== LOC100510904 (H15 domain-containing protein) in Sus scrofa ==

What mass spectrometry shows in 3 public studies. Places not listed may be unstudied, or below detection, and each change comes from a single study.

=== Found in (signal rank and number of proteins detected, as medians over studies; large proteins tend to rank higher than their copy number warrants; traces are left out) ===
• bladder urothelium  rank 240 of 490 (1 study)
• granulosa cells  rank 1800 of 4300 (1 study)

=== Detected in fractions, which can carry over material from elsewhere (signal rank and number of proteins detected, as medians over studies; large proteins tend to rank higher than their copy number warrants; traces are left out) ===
• small intestine, extracellular matrix  rank 85 of 700 (1 study)
• stomach, extracellular matrix  rank 84 of 560 (1 study)